**sumo2 Small ubiquitin-related modifier 2 in Xenopus tropicalis**

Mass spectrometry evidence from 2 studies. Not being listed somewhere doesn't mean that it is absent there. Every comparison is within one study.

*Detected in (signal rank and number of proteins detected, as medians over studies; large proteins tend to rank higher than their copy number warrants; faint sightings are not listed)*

embryo  no. 1100 of 1900 (1 study)
toe tip  no. 1400 of 2300 (1 study)
toe tip with claw  no. 1500 of 2100 (1 study)